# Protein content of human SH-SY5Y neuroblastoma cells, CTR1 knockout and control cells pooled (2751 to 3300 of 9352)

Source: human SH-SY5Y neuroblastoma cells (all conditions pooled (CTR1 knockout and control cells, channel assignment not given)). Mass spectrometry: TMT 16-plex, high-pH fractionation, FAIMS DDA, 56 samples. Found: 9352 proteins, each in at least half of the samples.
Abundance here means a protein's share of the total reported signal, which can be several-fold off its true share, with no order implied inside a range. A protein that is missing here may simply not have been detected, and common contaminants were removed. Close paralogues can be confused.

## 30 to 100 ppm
AAK1 (AP2-associated protein kinase 1); AASS (Alpha-aminoadipic semialdehyde synthase, mitochondrial); ABAT (4-aminobutyrate aminotransferase, mitochondrial); ABCB8 (Mitochondrial potassium channel ATP-binding subunit); ABHD12 (Lysophosphatidylserine lipase ABHD12); ABI2 (Abl interactor 2); ACAA1 (3-ketoacyl-CoA thiolase, peroxisomal); ACOT13 (Acyl-coenzyme A thioesterase 13); ACP1 (Low molecular weight phosphotyrosine protein phosphatase); ACSF3 (Malonate--CoA ligase ACSF3, mitochondrial); ACY1 (Aminoacylase-1); ACYP1 (Acylphosphatase-1); ADAM10 (Disintegrin and metalloproteinase domain-containing protein 10); ADAM17 (Disintegrin and metalloproteinase domain-containing protein 17).
AGFG1 (Arf-GAP domain and FG repeat-containing protein 1); AKAP8 (A-kinase anchor protein 8); AKAP8L (A-kinase anchor protein 8-like); ALDH1A3 (Retinaldehyde dehydrogenase 3); ALDH1B1 (Aldehyde dehydrogenase X, mitochondrial); ALDH4A1 (Delta-1-pyrroline-5-carboxylate dehydrogenase, mitochondrial); ANKHD1 (Ankyrin repeat and KH domain-containing protein 1); ANKS1A (Ankyrin repeat and SAM domain-containing protein 1A); APIP (Methylthioribulose-1-phosphate dehydratase); APPL2 (DCC-interacting protein 13-beta); ARAP1 (Arf-GAP with Rho-GAP domain, ANK repeat and PH domain-containing protein 1); ARAP3 (Arf-GAP with Rho-GAP domain, ANK repeat and PH domain-containing protein 3); ARFGAP1 (ADP-ribosylation factor GTPase-activating protein 1); ARFGAP3 (ADP-ribosylation factor GTPase-activating protein 3).
ARHGAP17 (Rho GTPase-activating protein 17); ARIH2 (E3 ubiquitin-protein ligase ARIH2); ARL6IP5 (PRA1 family protein 3); ARMC1 (Armadillo repeat-containing protein 1); ARMC6 (Armadillo repeat-containing protein 6); ARMCX1 (Armadillo repeat-containing X-linked protein 1); ARMT1 (Damage-control phosphatase ARMT1); ARRB1 (Beta-arrestin-1); ARVCF (Splicing regulator ARVCF); ASAP2 (Arf-GAP with SH3 domain, ANK repeat and PH domain-containing protein 2); ASCC1 (Activating signal cointegrator 1 complex subunit 1); ASPSCR1 (Tether containing UBX domain for GLUT4); ATAD1 (Outer mitochondrial transmembrane helix translocase); ATG2B (Autophagy-related protein 2 homolog B).
ATL2 (Atlastin-2); ATP2B1 (Plasma membrane calcium-transporting ATPase 1); ATP5F1E (ATP synthase F(1) complex subunit epsilon, mitochondrial); ATP5ME (ATP synthase F(0) complex subunit e, mitochondrial); ATP5PF (ATP synthase peripheral stalk subunit F6, mitochondrial); ATP6V0A2 (V-type proton ATPase 116 kDa subunit a 2); ATP6V1F (V-type proton ATPase subunit F); ATR (Serine/threonine-protein kinase ATR); BANF1 (Barrier-to-autointegration factor); BCAT2 (Branched-chain-amino-acid aminotransferase, mitochondrial); BPHL (Serine hydrolase BPHL); BRD1 (Bromodomain-containing protein 1); BRD7 (Bromodomain-containing protein 7); BRK1 (Protein BRICK1).
C17orf75 (Protein Njmu-R1); C18orf32 (UPF0729 protein C18orf32); CAAP1 (Caspase activity and apoptosis inhibitor 1); CAP2 (Adenylyl cyclase-associated protein 2); CAPZA1 (F-actin-capping protein subunit alpha-1); CARHSP1 (Calcium-regulated heat-stable protein 1); CASP6 (Caspase-6); CASP7 (Caspase-7); CBFA2T2 (Protein CBFA2T2); CCDC22 (Coiled-coil domain-containing protein 22); CCDC86 (Coiled-coil domain-containing protein 86); CCDC9 (Coiled-coil domain-containing protein 9); CCDC90B (Coiled-coil domain-containing protein 90B, mitochondrial); CCNB1 (G2/mitotic-specific cyclin-B1).
CCS (Copper chaperone for superoxide dismutase); CD151 (CD151 antigen); CD2AP (CD2-associated protein); CD9 (CD9 antigen); CDC123 (Translation initiation factor eIF2 assembly protein); CDK16 (Cyclin-dependent kinase 16); CDK5RAP2 (CDK5 regulatory subunit-associated protein 2); CDK9 (Cyclin-dependent kinase 9); CENPB (Major centromere autoantigen B); CEP350 (Centrosome-associated protein 350); CERS2 (Ceramide synthase 2); CETN2 (Centrin-2); CFAP20 (Cilia- and flagella-associated protein 20); CGGBP1 (CGG triplet repeat-binding protein 1).
CHLSN (Protein cholesin); CHMP3 (Charged multivesicular body protein 3); CKMT1A (Creatine kinase U-type, mitochondrial); CLCC1 (Chloride channel CLIC-like protein 1); CLCN3 (H(+)/Cl(-) exchange transporter 3); CLNS1A (Methylosome subunit pICln); CLP1 (Polyribonucleotide 5'-hydroxyl-kinase Clp1); CNN2 (Calponin-2); CNOT10 (CCR4-NOT transcription complex subunit 10); CNRIP1 (CB1 cannabinoid receptor-interacting protein 1); COIL (Coilin); CORO1A (Coronin-1A); COX6B1 (Cytochrome c oxidase subunit 6B1); COX7C (Cytochrome c oxidase subunit 7C, mitochondrial).
CPSF6 (Cleavage and polyadenylation specificity factor subunit 6); CRAT (Carnitine O-acetyltransferase); CREBBP (CREB-binding protein); CRELD1 (Protein disulfide isomerase CRELD1); CRLF3 (Cytokine receptor-like factor 3); CWC15 (Spliceosome-associated protein CWC15 homolog); CWC27 (Spliceosome-associated protein CWC27 homolog); CWF19L1 (CWF19-like protein 1); CXorf38 (Uncharacterized protein CXorf38); CYBC1 (Cytochrome b-245 chaperone 1); CYFIP2 (Cytoplasmic FMR1-interacting protein 2); CYP20A1 (Cytochrome P450 20A1); CYP51A1 (Lanosterol 14-alpha demethylase); DAZAP1 (DAZ-associated protein 1).
DBT (Lipoamide acyltransferase component of branched-chain alpha-keto acid dehydrogenase complex, mitochondrial); DCAF7 (DDB1- and CUL4-associated factor 7); DCHS1 (Protocadherin-16); DDX52 (Probable ATP-dependent RNA helicase DDX52); DDX59 (Probable ATP-dependent RNA helicase DDX59); DHCR7 (7-dehydrocholesterol reductase); DHODH (Dihydroorotate dehydrogenase (quinone), mitochondrial); DHTKD1 (2-oxoadipate dehydrogenase complex component E1); DLG5 (Disks large homolog 5); DMAP1 (DNA methyltransferase 1-associated protein 1); DNAAF10 (Dynein axonemal assembly factor 10); DNAJC6 (Auxilin); DNM1 (Dynamin-1); DPCD (Protein DPCD).
DPF2 (Zinc finger protein ubi-d4); DTD1 (D-aminoacyl-tRNA deacylase 1); DVL2 (Segment polarity protein dishevelled homolog DVL-2); DYM (Dymeclin); EARS2 (Nondiscriminating glutamyl-tRNA synthetase EARS2, mitochondrial); ECE1 (Endothelin-converting enzyme 1); ECHDC1 (Ethylmalonyl-CoA decarboxylase); ECT2 (Protein ECT2); EDRF1 (Erythroid differentiation-related factor 1); EEF1A2 (Elongation factor 1-alpha 2); EHD3 (EH domain-containing protein 3); EIF2AK4 (eIF-2-alpha kinase GCN2); EIF4ENIF1 (Eukaryotic translation initiation factor 4E transporter); EIF6 (Eukaryotic translation initiation factor 6).
EMC10 (ER membrane protein complex subunit 10); EMC8 (ER membrane protein complex subunit 8); EMILIN1 (EMILIN-1); EML1 (Echinoderm microtubule-associated protein-like 1); EPB41L1 (Band 4.1-like protein 1); EPM2AIP1 (EPM2A-interacting protein 1); EPN1 (Epsin-1); EPPK1 (Epiplakin); ERAP1 (Endoplasmic reticulum aminopeptidase 1); ERGIC3 (Endoplasmic reticulum-Golgi intermediate compartment protein 3); ESYT2 (Extended synaptotagmin-2); EXD2 (Exonuclease 3'-5' domain-containing protein 2); EXOC6 (Exocyst complex component 6); EXOC6B (Exocyst complex component 6B).
EXOSC8 (Exosome complex component RRP43); FADS2 (Acyl-CoA 6-desaturase); FAH (Fumarylacetoacetase); FAHD1 (Oxaloacetate tautomerase FAHD1, mitochondrial); FBXO22 (F-box only protein 22); FHL2 (Four and a half LIM domains protein 2); FIP1L1 (Pre-mRNA 3'-end-processing factor FIP1); FN3KRP (Ketosamine-3-kinase); FNTA (Protein farnesyltransferase/geranylgeranyltransferase type-1 subunit alpha); FOXK2 (Forkhead box protein K2); FRG1 (Protein FRG1); GAB2 (GRB2-associated-binding protein 2); GABARAPL2 (Gamma-aminobutyric acid receptor-associated protein-like 2); GALK1 (Galactokinase).
GBE1 (1,4-alpha-glucan-branching enzyme); GCC1 (GRIP and coiled-coil domain-containing protein 1); GCH1 (GTP cyclohydrolase 1); GFM2 (Ribosome-releasing factor 2, mitochondrial); GGPS1 (Geranylgeranyl pyrophosphate synthase); GHITM (Growth hormone-inducible transmembrane protein); GIT2 (ARF GTPase-activating protein GIT2); GLA (Alpha-galactosidase A); GLE1 (mRNA export factor GLE1); GLMN (Glomulin); GMDS (GDP-mannose 4,6 dehydratase); GNB2 (Guanine nucleotide-binding protein G(I)/G(S)/G(T) subunit beta-2); GNPDA2 (Glucosamine-6-phosphate deaminase 2); GOSR2 (Golgi SNAP receptor complex member 2).
GPATCH8 (G patch domain-containing protein 8); GPC6 (Glypican-6); GPT2 (Alanine aminotransferase 2); GRK3 (G protein-coupled receptor kinase 3); GSE1 (Genetic suppressor element 1); GTF2H1 (General transcription factor IIH subunit 1); GUK1 (Guanylate kinase); GYS1 (Glycogen [starch] synthase, muscle); HAUS5 (HAUS augmin-like complex subunit 5); HCCS (Holocytochrome c-type synthase); HDAC6 (Protein deacetylase HDAC6); HDHD5 (Haloacid dehalogenase-like hydrolase domain-containing 5); HEATR5B (HEAT repeat-containing protein 5B); HEATR6 (HEAT repeat-containing protein 6).
HEXIM1 (Protein HEXIM1); HNRNPH2 (Heterogeneous nuclear ribonucleoprotein H2); HOMER3 (Homer protein homolog 3); HRAS (GTPase HRas); HSDL1 (Inactive hydroxysteroid dehydrogenase-like protein 1); IAH1 (Isoamyl acetate-hydrolyzing esterase 1 homolog); IDI1 (Isopentenyl-diphosphate Delta-isomerase 1); IFIT5 (Interferon-induced protein with tetratricopeptide repeats 5); IFT172 (Intraflagellar transport protein 172 homolog); IFT74 (Intraflagellar transport protein 74 homolog); IFT81 (Intraflagellar transport protein 81 homolog); IGSF8 (Immunoglobulin superfamily member 8); IKBKB (Inhibitor of nuclear factor kappa-B kinase subunit beta); INA (Alpha-internexin).
INCENP (Inner centromere protein); INF2 (Inverted formin-2); INPP4A (Inositol polyphosphate-4-phosphatase type I A); IPO8 (Importin-8); IRF2BP2 (Interferon regulatory factor 2-binding protein 2); IRF6 (Interferon regulatory factor 6); ITGA2 (Integrin alpha-2); ITSN2 (Intersectin-2); KAT7 (Histone acetyltransferase KAT7); KATNB1 (Katanin p80 WD40 repeat-containing subunit B1); KBTBD11 (Kelch repeat and BTB domain-containing protein 11); KCTD15 (BTB/POZ domain-containing protein KCTD15); KDM5C (Lysine-specific demethylase 5C); KIF1B (Kinesin-like protein KIF1B).
KIF20B (Kinesin-like protein KIF20B); KIF22 (Kinesin-like protein KIF22); KIF23 (Kinesin-like protein KIF23); KLC4 (Kinesin light chain 4); KNL1 (Outer kinetochore KNL1 complex subunit KNL1); KPNA6 (Importin subunit alpha-7); LEO1 (RNA polymerase-associated protein LEO1); LIMD2 (LIM domain-containing protein 2); LIN7C (Protein lin-7 homolog C); LPCAT1 (Lysophosphatidylcholine acyltransferase 1); LPCAT2 (Lysophosphatidylcholine acyltransferase 2); LPP (Lipoma-preferred partner); LRSAM1 (E3 ubiquitin-protein ligase LRSAM1); LRWD1 (Leucine-rich repeat and WD repeat-containing protein 1).
LSM14A (Protein LSM14 homolog A); LSM14B (Protein LSM14 homolog B); LSM6 (U6 snRNA-associated Sm-like protein LSm6); LYPLAL1 (Lysophospholipase-like protein 1); LZIC (Protein LZIC); LZTFL1 (Leucine zipper transcription factor-like protein 1); MACROD1 (ADP-ribose glycohydrolase MACROD1); MAGI1 (Membrane-associated guanylate kinase, WW and PDZ domain-containing protein 1); MAK16 (Protein MAK16 homolog); MAN2B1 (Lysosomal alpha-mannosidase); MAP2K7 (Dual specificity mitogen-activated protein kinase kinase 7); MAP3K7 (Mitogen-activated protein kinase kinase kinase 7); MAP7D3 (MAP7 domain-containing protein 3); MAPK3 (Mitogen-activated protein kinase 3).
MARK2 (Serine/threonine-protein kinase MARK2); MCCC1 (Methylcrotonoyl-CoA carboxylase subunit alpha, mitochondrial); MCM3AP (Germinal-center associated nuclear protein); MCUR1 (Mitochondrial calcium uniporter regulator 1); MECP2 (Methyl-CpG-binding protein 2); MED1 (Mediator of RNA polymerase II transcription subunit 1); MED17 (Mediator of RNA polymerase II transcription subunit 17); MED24 (Mediator of RNA polymerase II transcription subunit 24); MEN1 (Menin); METTL14 (N(6)-adenosine-methyltransferase non-catalytic subunit METTL14); MICOS13 (MICOS complex subunit MIC13); MOB1B (MOB kinase activator 1B); MPHOSPH8 (M-phase phosphoprotein 8); MRPL10 (Large ribosomal subunit protein uL10m).
MRPL16 (Large ribosomal subunit protein uL16m); MRPL24 (Large ribosomal subunit protein uL24m); MRPL27 (Large ribosomal subunit protein bL27m); MRPL40 (Large ribosomal subunit protein mL40); MRPS12 (Small ribosomal subunit protein uS12m); MRPS18B (Small ribosomal subunit protein mS40); MRPS28 (Small ribosomal subunit protein bS1m); MRPS34 (Small ribosomal subunit protein mS34); MRRF (Ribosome-recycling factor, mitochondrial); MRTFB (Myocardin-related transcription factor B); MSTO1 (Protein misato homolog 1); MTX1 (Metaxin-1); MTX2 (Metaxin-2); MTX3 (Metaxin-3).
MYO19 (Unconventional myosin-XIX); N4BP1 (NEDD4-binding protein 1); NAA16 (N-alpha-acetyltransferase 16, NatA auxiliary subunit); NACC1 (Nucleus accumbens-associated protein 1); NADK2 (NAD kinase 2, mitochondrial); NAGK (N-acetyl-D-glucosamine kinase); NAPG (Gamma-soluble NSF attachment protein); NAV2 (Neuron navigator 2); NDC1 (Nucleoporin NDC1); NDUFA2 (NADH dehydrogenase [ubiquinone] 1 alpha subcomplex subunit 2); NDUFA7 (NADH dehydrogenase [ubiquinone] 1 alpha subcomplex subunit 7); NDUFA9 (NADH dehydrogenase [ubiquinone] 1 alpha subcomplex subunit 9, mitochondrial); NDUFAF3 (NADH dehydrogenase [ubiquinone] 1 alpha subcomplex assembly factor 3); NDUFAF4 (NADH dehydrogenase [ubiquinone] 1 alpha subcomplex assembly factor 4).
NDUFAF7 (Protein arginine methyltransferase NDUFAF7, mitochondrial); NDUFB3 (NADH dehydrogenase [ubiquinone] 1 beta subcomplex subunit 3); NDUFB5 (NADH dehydrogenase [ubiquinone] 1 beta subcomplex subunit 5, mitochondrial); NDUFB9 (NADH dehydrogenase [ubiquinone] 1 beta subcomplex subunit 9); NDUFS4 (NADH dehydrogenase [ubiquinone] iron-sulfur protein 4, mitochondrial); NDUFS6 (NADH dehydrogenase [ubiquinone] iron-sulfur protein 6, mitochondrial); NECAP2 (Adaptin ear-binding coat-associated protein 2); NELFA (Negative elongation factor A); NFX1 (Transcriptional repressor NF-X1); NGDN (Neuroguidin); NIPSNAP2 (Protein NipSnap homolog 2); NIT1 (Deaminated glutathione amidase); NOL7 (U3 small nucleolar RNA-associated protein NOL7); NOL8 (Nucleolar protein 8).
NOL9 (Polynucleotide 5'-hydroxyl-kinase NOL9); NOTCH2 (Neurogenic locus notch homolog protein 2); NPC1 (NPC intracellular cholesterol transporter 1); NPC2 (NPC intracellular cholesterol transporter 2); NSA2 (Ribosome biogenesis protein NSA2 homolog); NSD3 (Histone-lysine N-methyltransferase NSD3); NT5DC1 (5'-nucleotidase domain-containing protein 1); NT5DC3 (5'-nucleotidase domain-containing protein 3); NTMT1 (N-terminal Xaa-Pro-Lys N-methyltransferase 1); NUDT1 (Oxidized purine nucleoside triphosphate hydrolase); NUP35 (Nucleoporin NUP35); OBSL1 (Obscurin-like protein 1); OGFOD1 (Prolyl 3-hydroxylase OGFOD1); OGFR (Opioid growth factor receptor).
ORC4 (Origin recognition complex subunit 4); OSBPL3 (Oxysterol-binding protein-related protein 3); OTUD6B (Deubiquitinase OTUD6B); P4HA2 (Prolyl 4-hydroxylase subunit alpha-2); PACS1 (Phosphofurin acidic cluster sorting protein 1); PAIP2 (Polyadenylate-binding protein-interacting protein 2); PAM16 (Mitochondrial import inner membrane translocase subunit TIM16); PANK4 (4'-phosphopantetheine phosphatase); PBXIP1 (Pre-B-cell leukemia transcription factor-interacting protein 1); PCGF2 (Polycomb group RING finger protein 2); PCK2 (Phosphoenolpyruvate carboxykinase [GTP], mitochondrial); PDE4B (3',5'-cyclic-AMP phosphodiesterase 4B); PDK3 ([Pyruvate dehydrogenase (acetyl-transferring)] kinase isozyme 3, mitochondrial); PEA15 (Astrocytic phosphoprotein PEA-15).
PEF1 (Peflin); PELP1 (Proline-, glutamic acid- and leucine-rich protein 1); PEX14 (Peroxisomal membrane protein PEX14); PGP (Glycerol-3-phosphate phosphatase); PHAX (Phosphorylated adapter RNA export protein); PHF10 (PHD finger protein 10); PHKA1 (Phosphorylase b kinase regulatory subunit alpha, skeletal muscle isoform); PHKB (Phosphorylase b kinase regulatory subunit beta); PHLDB1 (Pleckstrin homology-like domain family B member 1); PIGS (GPI-anchor transamidase component PIGS); PIK3CA (Phosphatidylinositol 4,5-bisphosphate 3-kinase catalytic subunit alpha isoform); PIP4K2B (Phosphatidylinositol 5-phosphate 4-kinase type-2 beta); PLEKHA6 (Pleckstrin homology domain-containing family A member 6); PLK1 (Serine/threonine-protein kinase PLK1).
PLS1 (Plastin-1); PM20D2 (Xaa-Arg dipeptidase); PMS1 (PMS1 protein homolog 1); POGK (Pogo transposable element with KRAB domain); POLB (DNA polymerase beta); POLD3 (DNA polymerase delta subunit 3); POLE (DNA polymerase epsilon catalytic subunit A); PPCS (Phosphopantothenate--cysteine ligase); PPM1A (Protein phosphatase 1A); PPP1CB (Serine/threonine-protein phosphatase PP1-beta catalytic subunit); PPP1CC (Serine/threonine-protein phosphatase PP1-gamma catalytic subunit); PPP1R18 (Phostensin); PPP1R2 (Protein phosphatase inhibitor 2); PPP1R8 (Nuclear inhibitor of protein phosphatase 1).
PPP1R9A (Neurabin-1); PPP2R5C (Serine/threonine-protein phosphatase 2A 56 kDa regulatory subunit gamma isoform); PPP4R1 (Serine/threonine-protein phosphatase 4 regulatory subunit 1); PPP4R2 (Serine/threonine-protein phosphatase 4 regulatory subunit 2); PPT1 (Palmitoyl-protein thioesterase 1); PRKCI (Protein kinase C iota type); PRPF18 (Pre-mRNA-splicing factor 18); PRR14L (Protein PRR14L); PSME3IP1 (PSME3-interacting protein); PSMG2 (Proteasome assembly chaperone 2); PTGFRN (Prostaglandin F2 receptor negative regulator); PTRH2 (Peptidyl-tRNA hydrolase 2, mitochondrial); PUS1 (Pseudouridylate synthase 1 homolog); PWP1 (Periodic tryptophan protein 1 homolog).
QPRT (Nicotinate-nucleotide pyrophosphorylase [carboxylating]); QSER1 (Glutamine and serine-rich protein 1); RAB21 (Ras-related protein Rab-21); RAB8A (Ras-related protein Rab-8A); RABL3 (Rab-like protein 3); RAI14 (Ankycorbin); RALA (Ras-related protein Ral-A); RALBP1 (RalA-binding protein 1); RAMAC (RNA guanine-N7 methyltransferase activating subunit); RANBP6 (Ran-binding protein 6); RAPGEF6 (Rap guanine nucleotide exchange factor 6); RAPH1 (Ras-associated and pleckstrin homology domains-containing protein 1); RARS2 (Probable arginine--tRNA ligase, mitochondrial); RASAL2 (Ras GTPase-activating protein nGAP).
RAVER1 (Ribonucleoprotein PTB-binding 1); RBM15B (Putative RNA-binding protein 15B); RBM42 (RNA-binding protein 42); RBPJ (Recombining binding protein suppressor of hairless); REEP5 (Receptor expression-enhancing protein 5); RELCH (RAB11-binding protein RELCH); RHOA (Transforming protein RhoA); RHOG (Rho-related GTP-binding protein RhoG); RIOK1 (Serine/threonine-protein kinase RIO1); RIOX1 (Ribosomal oxygenase 1); RIOX2 (Ribosomal oxygenase 2); RNF31 (E3 ubiquitin-protein ligase RNF31); ROBO1 (Roundabout homolog 1); RPL7L1 (Ribosomal protein uL30-like).
RPP30 (Ribonuclease P protein subunit p30); RPRD1A (Regulation of nuclear pre-mRNA domain-containing protein 1A); RPRD1B (Regulation of nuclear pre-mRNA domain-containing protein 1B); RPS15 (Small ribosomal subunit protein uS19); RPS26 (Small ribosomal subunit protein eS26); RPS6KA5 (Ribosomal protein S6 kinase alpha-5); RRP15 (RRP15-like protein); RRP8 (Ribosomal RNA-processing protein 8); RSU1 (Ras suppressor protein 1); RTCA (RNA 3'-terminal phosphate cyclase); RTF2 (Replication termination factor 2); RTN1 (Reticulon-1); S100A10 (Protein S100-A10); S100A6 (Protein S100-A6).
SAMD1 (Sterile alpha motif domain-containing protein 1); SAP130 (Histone deacetylase complex subunit SAP130); SCAMP1 (Secretory carrier-associated membrane protein 1); SCAMP3 (Secretory carrier-associated membrane protein 3); SCD (Stearoyl-CoA desaturase); SCRN3 (Secernin-3); SCYL1 (N-terminal kinase-like protein); SDE2 (Splicing regulator SDE2); SEC24A (Protein transport protein Sec24A); SELENOH (Selenoprotein H); SEPHS1 (Selenide, water dikinase 1); SEPTIN11 (Septin-11); SESTD1 (SEC14 domain and spectrin repeat-containing protein 1); SETMAR (Histone-lysine N-methyltransferase SETMAR).
SH3BGRL (Adapter SH3BGRL); SH3BP4 (SH3 domain-binding protein 4); SH3GLB1 (Endophilin-B1); SHD (SH2 domain-containing adapter protein D); SHMT1 (Serine hydroxymethyltransferase, cytosolic); SLC12A4 (Solute carrier family 12 member 4); SLC16A1 (Monocarboxylate transporter 1); SLC2A1 (Solute carrier family 2, facilitated glucose transporter member 1); SLC35B2 (Adenosine 3'-phospho 5'-phosphosulfate transporter 1); SLC39A10 (Zinc transporter ZIP10); SLMAP (Sarcolemmal membrane-associated protein); SMAD2 (Mothers against decapentaplegic homolog 2); SMAP (Small acidic protein); SMCR8 (Guanine nucleotide exchange protein SMCR8).
SMG6 (Telomerase-binding protein EST1A); SNAP23 (Synaptosomal-associated protein 23); SNX27 (Sorting nexin-27); SNX5 (Sorting nexin-5); SORT1 (Sortilin); SOS1 (Son of sevenless homolog 1); SPAG7 (Sperm-associated antigen 7); SRPK1 (SRSF protein kinase 1); SSR4 (Translocon-associated protein subunit delta); STAT2 (Signal transducer and activator of transcription 2); STIM1 (Stromal interaction molecule 1); STK10 (Serine/threonine-protein kinase 10); STX8 (Syntaxin-8); SUDS3 (Sin3 histone deacetylase corepressor complex component SDS3).
SUZ12 (Polycomb protein SUZ12); SYNJ1 (Synaptojanin-1); SYNPO (Synaptopodin); TACO1 (Translational activator of cytochrome c oxidase 1); TAF7 (Transcription initiation factor TFIID subunit 7); TAOK1 (Serine/threonine-protein kinase TAO1); TAX1BP1 (Tax1-binding protein 1); TBCC (Tubulin-specific chaperone C); TBL2 (Transducin beta-like protein 2); TBX2 (T-box transcription factor TBX2); TCF4 (Transcription factor 4); TENM4 (Teneurin-4); TERF2 (Telomeric repeat-binding factor 2); TFB1M (Dimethyladenosine transferase 1, mitochondrial).
TFCP2 (Alpha-globin transcription factor CP2); TGFBRAP1 (Transforming growth factor-beta receptor-associated protein 1); THEM6 (Protein THEM6); THSD7A (Thrombospondin type-1 domain-containing protein 7A); TIMM13 (Mitochondrial import inner membrane translocase subunit Tim13); TMA16 (Translation machinery-associated protein 16); TMED7 (Transmembrane emp24 domain-containing protein 7); TMED9 (Transmembrane emp24 domain-containing protein 9); TMEM209 (Transmembrane protein 209); TMOD2 (Tropomodulin-2); TOE1 (Target of EGR1 protein 1); TOLLIP (Toll-interacting protein); TOMM22 (Mitochondrial import receptor subunit TOM22 homolog); TOP3B (DNA topoisomerase 3-beta-1).
TOR1A (Torsin-1A); TP53BP2 (Apoptosis-stimulating of p53 protein 2); TP53RK (EKC/KEOPS complex subunit TP53RK); TPM3 (Tropomyosin alpha-3 chain); TPP1 (Tripeptidyl-peptidase 1); TPPP3 (Tubulin polymerization-promoting protein family member 3); TRAPPC11 (Trafficking protein particle complex subunit 11); TRAPPC3 (Trafficking protein particle complex subunit 3); TRAPPC4 (Trafficking protein particle complex subunit 4); TRAPPC6B (Trafficking protein particle complex subunit 6B); TRIM16 (Tripartite motif-containing protein 16); TRIM2 (Tripartite motif-containing protein 2); TRIP10 (Cdc42-interacting protein 4); TRIP4 (Activating signal cointegrator 1).
TRMT1 (tRNA (guanine(26)-N(2))-dimethyltransferase); TRMT61B (tRNA (adenine(58)-N(1))-methyltransferase, mitochondrial); TTC13 (Tetratricopeptide repeat protein 13); TTC27 (Tetratricopeptide repeat protein 27); TTF2 (Transcription termination factor 2); TTK (Dual specificity protein kinase TTK); TUBB6 (Tubulin beta-6 chain); TUT7 (Terminal uridylyltransferase 7); TWF1 (Twinfilin-1); UBAP2 (Ubiquitin-associated protein 2); UBE2C (Ubiquitin-conjugating enzyme E2 C); UBE4B (Ubiquitin conjugation factor E4 B); UBL4A (Ubiquitin-like protein 4A); UBL5 (Ubiquitin-like protein 5).
UBXN4 (UBX domain-containing protein 4); UFM1 (Ubiquitin-fold modifier 1); UNC5B (Netrin receptor UNC5B); UNK (RING finger protein unkempt homolog); UROD (Uroporphyrinogen decarboxylase); USP13 (Ubiquitin carboxyl-terminal hydrolase 13); USP22 (Ubiquitin carboxyl-terminal hydrolase 22); USP36 (Ubiquitin carboxyl-terminal hydrolase 36); USP4 (Ubiquitin carboxyl-terminal hydrolase 4); VASP (Vasodilator-stimulated phosphoprotein); VPS25 (Vacuolar protein-sorting-associated protein 25); VPS26B (Vacuolar protein sorting-associated protein 26B); VPS52 (Vacuolar protein sorting-associated protein 52 homolog); WASF2 (Actin-binding protein WASF2).
WASH2P (WAS protein family homolog 2); WDR41 (WD repeat-containing protein 41); WDR47 (WD repeat-containing protein 47); WDR77 (Methylosome protein WDR77); WIPI2 (WD repeat domain phosphoinositide-interacting protein 2); WRNIP1 (ATPase WRNIP1); XPR1 (Solute carrier family 53 member 1); XRCC4 (DNA repair protein XRCC4); YRDC (Threonylcarbamoyl-AMP synthase); YTHDF2 (YTH domain-containing family protein 2); YY1 (Transcriptional repressor protein YY1); ZFHX4 (Zinc finger homeobox protein 4); ZMIZ1 (Zinc finger MIZ domain-containing protein 1); ZNF207 (BUB3-interacting and GLEBS motif-containing protein ZNF207).
ZNF292 (Zinc finger protein 292); ZNF318 (Zinc finger protein 318); ZNF609 (Zinc finger protein 609); ZWILCH (Protein zwilch homolog).